## SAUSA300_0550 – Glycosyl transferase, group 1 family protein in Staphylococcus aureus [A0A0H2XGN0]

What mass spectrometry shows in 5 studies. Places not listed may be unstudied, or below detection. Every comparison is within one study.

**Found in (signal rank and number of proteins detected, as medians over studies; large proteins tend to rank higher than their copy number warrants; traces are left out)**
  cultured cells  #620 of 1500 (5 studies, 170 to 740)

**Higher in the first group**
  cells of Staphylococcus aureus USA300 LAC grown in TSB | 6 h vs 3 h of growth | 1.6× (n=4)
  cells of Staphylococcus aureus USA300 LAC grown in TSB | 16 h vs 3 h of growth | 2.3× (n=4)